Title: Vinculin (VCL) in Equus caballus [A0A5F5PHR4]

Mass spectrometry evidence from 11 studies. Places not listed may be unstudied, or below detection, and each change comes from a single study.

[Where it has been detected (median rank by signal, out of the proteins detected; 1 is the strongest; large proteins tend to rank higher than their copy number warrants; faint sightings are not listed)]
- myofibroblasts | rank 13 of 3200 (1 study)
- right ventricle | rank 61 of 4600 (1 study)
- deep digital flexor tendon | rank 170 of 3900 (1 study)
- common digital extensor tendon | rank 160 of 3800 (1 study)
- superficial digital flexor tendon | rank 180 of 4600 (1 study)
- dental pulp | rank 82 of 880 (1 study)
- left atrium | rank 230 of 3100 (3 studies, 67 to 590)
- right atrium | rank 360 of 3900 (2 studies, 53 to 670)
- left ventricle | rank 360 of 3600 (2 studies, 70 to 650)
- endometrium | rank 300 of 2000 (1 study)
- yolk sac fluid | rank 260 of 660 (1 study)
- articular cartilage | rank 630 of 3000 (1 study)
- uterine fluid | rank 250 of 360 (1 study)

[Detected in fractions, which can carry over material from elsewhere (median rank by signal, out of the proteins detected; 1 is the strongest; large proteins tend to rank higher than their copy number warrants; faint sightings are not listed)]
- myofibroblasts, culture medium | rank 22 of 610 (1 study)
- co-culture, culture medium | rank 30 of 600 (1 study)
- superficial digital flexor tendon, interfascicular matrix | rank 38 of 370 (1 study)
- blood plasma, depleted of abundant proteins | rank 67 of 930 (1 study)